Slc25a51, Mitochondrial nicotinamide adenine dinucleotide transporter SLC25A51 in Mus musculus [Q5HZI9]

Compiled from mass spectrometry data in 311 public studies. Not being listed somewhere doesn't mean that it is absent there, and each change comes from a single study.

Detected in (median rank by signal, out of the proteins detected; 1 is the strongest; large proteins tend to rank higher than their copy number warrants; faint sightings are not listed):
- brown adipose tissue; no. 740 of 4500 (10 studies, middle half 610 to 800)
- blood myeloid cells; no. 980 of 6000 (1 study)
- adipose tissue; no. 1000 of 6500 (1 study)
- kidney tubules; no. 1300 of 6100 (2 studies, 1200 to 1500)
- spinal cord macrophages; no. 1800 of 8400 (1 study)
- dentate gyrus; no. 1400 of 4700 (1 study)
- cortex; no. 1600 of 5400 (2 studies, 1100 to 2000)
- hepatoma cells; no. 2100 of 8600 (1 study)
- cardiomyocytes; no. 1700 of 5800 (2 studies, 1000 to 2400)
- circle of Willis; no. 1500 of 4000 (1 study)
- cultured hippocampal neurons; no. 1700 of 4400 (1 study)
- thalamus; no. 2500 of 8800 (1 study)
- left ventricle; no. 1900 of 4800 (3 studies, 1200 to 2100)
- subcutaneous adipose tissue; no. 2500 of 8700 (1 study)
- kidney; no. 2000 of 5200 (21 studies, middle half 1600 to 2500)
- cerebral microvessels; no. 1300 of 2300 (1 study)
- liver-recruited macrophages; no. 1900 of 4600 (1 study)
- corpus callosum; no. 2000 of 5100 (2 studies, 1500 to 2500)
- hippocampal neurons; no. 2400 of 7300 (2 studies, 2200 to 2600)
- glomeruli; no. 2900 of 9700 (1 study)
- cerebral cortex; no. 2200 of 5800 (10 studies, middle half 2100 to 2500)
- striatum; no. 2200 of 5700 (5 studies, 1800 to 2500)
- cortical neurons; no. 2300 of 6000 (5 studies, 1900 to 3000)
- aorta; no. 1900 of 4200 (2 studies, 1500 to 2300)
- hypothalamus; no. 2500 of 6700 (4 studies, 2100 to 3300)
- right ventricle; no. 2100 of 4900 (3 studies, 1200 to 3500)
- hippocampus; no. 2100 of 4700 (28 studies, middle half 1700 to 2300)
- brain endothelial cells; no. 2300 of 5500 (3 studies, 2300 to 2500)
- cerebellum; no. 2400 of 6000 (5 studies, 2000 to 3000)
- brain; no. 2400 of 5800 (31 studies, middle half 2000 to 2800)
- reticulocytes; no. 1700 of 2700 (1 study)
- dorsal root ganglion; no. 2900 of 7900 (3 studies, 2800 to 3300)
- visceral adipose tissue; no. 3000 of 8700 (1 study)
- heart; no. 2200 of 4500 (21 studies, middle half 1900 to 2600)
- primary neurons; no. 3200 of 9200 (1 study)
- heart left ventricle; no. 2000 of 3700 (2 studies, 780 to 3300)
- glomerulus; no. 2300 of 4200 (1 study)
- prefrontal cortex; no. 2700 of 5600 (4 studies, 1900 to 3000)
- skeletal muscle; no. 2400 of 4200 (4 studies, 2000 to 3800)
- heart infarct border zone; no. 2000 of 2900 (1 study)
- retina; no. 3100 of 7300 (3 studies, 3100 to 3700)
- pancreas; no. 3200 of 7400 (2 studies, 2600 to 3800)
- embryo head; no. 3200 of 7400 (1 study)
- C2C12 myotubes; no. 2700 of 5300 (2 studies, 1900 to 3500)
- thymus; no. 3400 of 7900 (2 studies, 2900 to 4000)
- thoracic aorta; no. 3400 of 7900 (1 study)
- bone marrow inflammatory monocytes; no. 3200 of 6700 (1 study)
- bone marrow-derived macrophages; no. 3100 of 6200 (3 studies, 3000 to 4400)
- mixed forebrain culture; no. 2300 of 3300 (1 study)
- bone marrow; no. 3500 of 7600 (2 studies, 3400 to 3700)
- microglia; no. 3500 of 7400 (3 studies, 2000 to 6500)
- pancreatic islets; no. 3400 of 7200 (4 studies, 3000 to 3900)
- MH22a cells; no. 3200 of 6300 (1 study)
- lung; no. 3400 of 7000 (9 studies, middle half 2900 to 4100)
- soleus muscle; no. 2900 of 5000 (3 studies, 2100 to 3300)
- peritoneal macrophages; no. 3400 of 6800 (1 study)
- epididymal white adipose tissue; no. 3300 of 6100 (2 studies, 3000 to 3500)
- submandibular gland; no. 2600 of 3900 (1 study)
- gastric epithelial cells; no. 2800 of 4400 (1 study)
- stomach; no. 3700 of 7700 (3 studies, 2400 to 4000)
- glomerular endothelial cells; no. 2700 of 4000 (1 study)
- quadriceps muscle; no. 3000 of 4700 (2 studies, 2800 to 3100)
- splenic red pulp macrophages; no. 3500 of 6400 (1 study)
- γδT17 cells; no. 3400 of 6100 (1 study)
- subcutaneous white adipose tissue; no. 3400 of 6100 (3 studies, 2600 to 3800)
- preosteoclasts; no. 3300 of 5600 (1 study)
- Hepa 1-6 cells; no. 3500 of 6100 (2 studies, 1800 to 5200)
- gonadal adipose tissue; no. 3600 of 6400 (1 study)
- sciatic nerve; no. 3700 of 7000 (3 studies, 3600 to 4100)
- forebrain excitatory neurons; no. 3100 of 4700 (1 study)
- colon epithelial cells; no. 3500 of 5800 (2 studies, 2700 to 4200)
- hepatocytes; no. 3800 of 7100 (2 studies, 3400 to 4300)
- testis; no. 3900 of 7200 (1 study)
- C2C12 cells; no. 3900 of 7200 (1 study)
- small intestine epithelium; no. 3200 of 4900 (1 study)
- neural retina; no. 3600 of 6200 (2 studies, 3500 to 3800)
- liver; no. 3500 of 5700 (33 studies, middle half 2800 to 3800)
- cortical neurons (Mus musculus with West Nile virus); no. 3200 of 4800 (1 study)
- spleen; no. 4200 of 8200 (6 studies, 2100 to 4700)
- T cells; no. 3700 of 6100 (1 study)
- embryonic fibroblasts; no. 3900 of 6700 (7 studies, 1500 to 4700)
- intestinal epithelial cells; no. 4000 of 7300 (1 study)
- gonadal white adipocytes; no. 4100 of 7600 (1 study)
- CD4+ T cells; no. 4100 of 7400 (3 studies, 3200 to 5400)
- ovary; no. 3900 of 6900 (2 studies, 3300 to 4600)
- NSC-34 cells; no. 3800 of 6300 (1 study)
- fibroblasts; no. 4200 of 7900 (1 study)
- J774A.1 cells; no. 3700 of 5900 (1 study)
- forearm bone; no. 3900 of 6400 (1 study)
- ML-1 cells; no. 4100 of 7100 (1 study)
- ileum; no. 3800 of 6100 (1 study)
- hematopoietic progenitor cells; no. 4000 of 6600 (1 study)
- anterior presomitic mesoderm; no. 4300 of 7500 (1 study)
- distal colon; no. 3900 of 6000 (1 study)
- colon epithelium (Mus musculus with Citrobacter rodentium); no. 4100 of 6300 (1 study)
- Th2 cells; no. 4300 of 7200 (2 studies, 3700 to 5000)
- large intestine; no. 4400 of 7300 (1 study)
- cortical astrocytes; no. 4200 of 6500 (1 study)
- lung fibroblasts; no. 4400 of 7100 (1 study)
- immortalized bone marrow-derived macrophages; no. 4200 of 6300 (1 study)
- proximal colon; no. 4100 of 5900 (1 study)
- neural progenitor cells; no. 4200 of 6300 (1 study)
- intestine; no. 4700 of 7800 (2 studies, 4100 to 5300)
- liver sinusoidal endothelial cells; no. 4300 of 6500 (1 study)
- somites; no. 4600 of 7500 (1 study)
- N9 microglia; no. 4300 of 6300 (1 study)
- BV-2 cells; no. 4900 of 8100 (1 study)
- CD8+ T cells; no. 4600 of 7100 (5 studies, 3100 to 5500)
- spinal cord stem cell cultures; no. 4900 of 7700 (1 study)
- IMG microglial cells; no. 4900 of 7700 (2 studies, 4700 to 5100)
- small intestine; no. 4700 of 6900 (1 study)
- posterior presomitic mesoderm; no. 5000 of 7400 (1 study)
- colon; no. 6000 of 9400 (2 studies, 5900 to 6200)
- kidney glomerulus; no. 5900 of 8800 (1 study)

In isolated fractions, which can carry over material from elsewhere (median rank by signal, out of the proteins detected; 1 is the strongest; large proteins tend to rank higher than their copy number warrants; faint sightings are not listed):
- brown adipose tissue, mitochondria; no. 300 of 1100 (6 studies, 240 to 640)
- kidney, integral membranes; no. 410 of 1700 (1 study)
- kidney, mitochondria; no. 460 of 1600 (1 study)
- lung, integral membranes; no. 540 of 2200 (1 study)
- brown adipocytes, mitochondria; no. 670 of 3200 (1 study)
- hippocampus, autophagic vesicles; no. 500 of 1800 (1 study)
- brain, mitochondria; no. 620 of 2500 (2 studies, 470 to 780)
- heart, mitochondria; no. 700 of 3000 (1 study)
- hippocampus, P2 membrane fraction; no. 710 of 2900 (1 study)
- striatum, synaptosomes; no. 1200 of 7800 (1 study)
- hippocampus, synaptosomes; no. 1000 of 5000 (3 studies, 610 to 1400)
- cerebral cortex, synaptosomes; no. 1400 of 8100 (1 study)
- brain, membranes; no. 1000 of 3900 (3 studies, 760 to 1100)
- cortical neuron soma, soma; no. 1600 of 5800 (1 study)
- cerebral cortex, synaptoneurosomes; no. 2100 of 8600 (1 study)
- bone marrow, membranes; no. 2400 of 8500 (1 study)

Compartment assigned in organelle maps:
- mitochondrion; cortical neurons, primary neurons

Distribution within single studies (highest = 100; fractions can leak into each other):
- kidney 100, spleen 3
- kidney 100, brain 86, liver 45
- brain 100, spleen 67, heart 62, kidney 47, down to large intestine 27
- dorsal spinal cord 100, dorsal root ganglion 68, sciatic nerve 44, paw skin 21
- fractions of 4T1 cells: blebbisomes 100, motile vesicles 53, 2800 g pellet 31, large extracellular vesicles 9

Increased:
- 4 weeks vs 1 week of age — brain of C57BL/6J mice — 1.9x (n=9)
- Zbed6 knockout vs wild type — C2C12 mouse myoblast cells — 1.8x
- 4 weeks vs 1 week of age — kidney of C57BL/6J mice — 2.4x (n=10)
- zygotene vs leptotene spermatocytes — sorted male germ cells from mouse testis — 2.4x (n=3)
- cold (5 °C) vs thermoneutral (30 °C), 3 weeks — subcutaneous white adipose tissue of male C57BL/6J mice — 3.5x (n=5)
- 5% protein vs 20% protein diet, both high-carbohydrate, wild type — white adipose tissue of mice — 2.6x (n=4)

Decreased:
- anti-IgM (40 h) vs naive — B cells purified from lymph nodes of adult C57BL/6 mice — 1.8x (n=3)
- anti-IgM + anti-CD40 (40 h) vs naive — B cells purified from lymph nodes of adult C57BL/6 mice — 1.9x (n=3)
- germline Ucp1 knockout vs wild type — brown adipose tissue of adult mice — 1.6x (n=8)
- CD3/CD28 stimulation for 48 h vs not stimulated, Foxk1 knockout — CD8+ T cells from wild-type mice — 1.5x (n=4)
- DSS colitis day 10 vs healthy — decellularized extracellular matrix of colon from mice — 2.8x (n=5)
- wild-type C. rodentium-attached cells (6 dpi) vs uninfected — EpCAM+ colonic epithelial cells sorted from distal colon of C57BL/6 mice — 1.9x (n=3)
- CRM12 C. rodentium-attached cells (6 dpi) vs uninfected — EpCAM+ colonic epithelial cells sorted from distal colon of C57BL/6 mice — 1.7x (n=3)
- Usp30 knockout vs wild type, IL-2 maintained — in vitro activated cytotoxic T lymphocytes from mouse, maintained in IL-2 — 4.1x (n=4)
- Usp30 knockout vs wild type, both restimulated with anti-CD3 for 4.5 h — in vitro activated cytotoxic T lymphocytes from mouse, maintained in IL-2 — 2.7x (n=4)
- Usp30 knockout vs wild type, both restimulated with anti-CD3 for 4.5 h plus cycloheximide — in vitro activated cytotoxic T lymphocytes from mouse, maintained in IL-2 — 2.4x (n=4)
- heterozygous Chchd10 mutant knock-in vs wild type — heart tissue of mice — 2.3x (n=4)
- Rbm20-R636Q homozygous (DCM) vs wild type, both given PBS — hearts of mice — 1.4x (n=4)
- LPS (24 h) vs untreated — immortalized mouse macrophages (wild type) — 3.2x (n=3)
- LPS (24 h) vs untreated, in MARCKS knockout cells — immortalized mouse macrophages with CRISPR MARCKS knockout — 4x (n=3)
- wild-type Citrobacter rodentium infection vs uninfected — intestinal epithelial cells isolated from the colon of mice — 1.4x (n=2)
- unilateral ureteral obstruction vs sham operation — kidney of adult mice — 3.5x (n=5)
- hepatocyte-specific Atg7 knockout vs control — cytoplasmic fraction of livers from 3-month-old C57BL/6 mice — 2.4x
- postnatal day 5 vs day 2 — oocytes isolated from mouse ovaries — 1.7x (n=6)
- Maea conditional knockout (Vav1-Cre) vs wild type — sorted blood reticulocytes of mice — 1.4x (n=2)
- Pkp2 conditional knockout vs control — right ventricle of mice — 1.4x (n=5)
- early diplotene vs late pachytene spermatocytes — sorted male germ cells from mouse testis — 3.5x (n=3)

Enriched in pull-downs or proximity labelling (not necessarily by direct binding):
- microcystin-LR beads vs empty beads, double knockout cells — microcystin-LR bead pull-downs from mouse embryonic fibroblasts — 2x (n=3)

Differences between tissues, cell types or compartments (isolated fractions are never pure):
- MoVes vs small EVs — extracellular vesicles from mouse 4T1 breast cancer cells — quantified only in MoVes (n=3)
- MoVes vs large EVs — extracellular vesicles from mouse 4T1 breast cancer cells — 5.2x higher (n=3)
- isolated brain endothelial cells vs full brain tissue — Mus musculus — 1.8x lower (n=4)
- kidney vs liver, ZT10 — Mus musculus nuclear extract — 5.1x higher (n=3)
- liver vs brain — Mus musculus — 1.9x lower (n=2)
- lung vs kidney — Mus musculus — quantified only in kidney (n=3)